Title: SLITRK1 – SLIT and NTRK-like protein 1 in Homo sapiens

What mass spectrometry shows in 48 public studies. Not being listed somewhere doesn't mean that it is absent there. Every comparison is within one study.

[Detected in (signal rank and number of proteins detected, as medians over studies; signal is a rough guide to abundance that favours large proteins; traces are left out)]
cerebrospinal fluid  #310 of 780 (23 studies, middle half 270 to 340)
urine  #810 of 2100 (4 studies, 430 to 1100)
cerebral cortex  #3100 of 6200 (2 studies, 3100 to 3200)
temporal cortex  #3100 of 5300 (1 study)
prefrontal cortex  #4100 of 8500 (1 study)
white matter  #3800 of 6900 (1 study)
iPSC-derived neural cells  #4400 of 8300 (1 study)
hippocampus  #3300 of 4800 (1 study)
choroid plexus organoids  #4300 of 6300 (1 study)
iPSC-derived dopaminergic neurons  #5600 of 8800 (1 study)
COR-L24 cells  #5800 of 8500 (1 study)

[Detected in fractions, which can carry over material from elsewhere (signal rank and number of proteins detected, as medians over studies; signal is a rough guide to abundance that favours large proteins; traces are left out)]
urine, extracellular vesicles  #270 of 2200 (4 studies, 140 to 400)

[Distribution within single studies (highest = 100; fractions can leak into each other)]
ALL-PO cells 100, P12-ICHIKAWA cells 15, Kasumi-9 cells 11, MHH-CALL-4 cells 9, down to NALL-1 cells 4

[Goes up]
cortical organoids (IDMA medium) vs undifferentiated iPSCs [10-week cortical organoids differentiated from human induced pluripotent stem cells vs human induced pluripotent stem cells (UCLiOO017-A-1 line)]: quantified only in IDMA organoid (n=3)
14 days of differentiation (PBS) vs undifferentiated [human neural stem cells differentiated in culture for 14 days vs human neural stem cells in culture]: quantified only in PBS (n=3)
day 4 vs day 0 of neuronal differentiation [H9 human embryonic stem cells differentiating into induced neurons by NGN2 induction]: 5.5-fold (n=2)
day 6 vs day 0 of neuronal differentiation [H9 human embryonic stem cells differentiating into induced neurons by NGN2 induction]: 9.3-fold (n=2)
day 8 vs day 0 of neuronal differentiation [H9 human embryonic stem cells differentiating into induced neurons by NGN2 induction]: 12-fold (n=2)
day 10 vs day 0 of neuronal differentiation [H9 human embryonic stem cells differentiating into induced neurons by NGN2 induction]: 19-fold (n=2)
day 12 vs day 0 of neuronal differentiation [H9 human embryonic stem cells differentiating into induced neurons by NGN2 induction]: 21-fold (n=2)
day 7 of neuronal induction vs undifferentiated iPSCs [human iPSC-derived cells carrying doxycycline-inducible NGN2, cultured feeder-free]: quantified only in Day 7 neurons (n=3)
day 14 of neuronal induction vs undifferentiated iPSCs [human iPSC-derived cells carrying doxycycline-inducible NGN2, cultured feeder-free]: quantified only in Day 14 neurons (n=3)

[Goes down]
STM METTL3 inhibitor vs DMSO [secreted proteins in conditioned medium of cultured human cells]: 1.7-fold (n=4)
HSV-1 (MOI 0.1, 5 days) vs mock infection [human iPSC-derived (KOLF2.1J) neurons differentiated for 21 days]: quantified only in mock 5 d (n=3)
HSV-1 (MOI 1, 5 days) vs mock infection [human iPSC-derived (KOLF2.1J) neurons differentiated for 21 days]: quantified only in mock 5 d (n=3)
CKD stage 5 vs healthy controls [urine of adult people]: 4.2-fold (n=6)